Neurospora crassa NCU01446 – Uracil phosphoribosyltransferase [V5ILW3]

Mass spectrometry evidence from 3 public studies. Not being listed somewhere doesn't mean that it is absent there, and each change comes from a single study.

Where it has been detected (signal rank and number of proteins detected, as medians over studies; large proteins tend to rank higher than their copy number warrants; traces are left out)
• cultured cells: #730 of 3200 (2 studies, 540 to 910)
• mycelium: #860 of 3600 (1 study)
• conidia: #1100 of 3600 (1 study)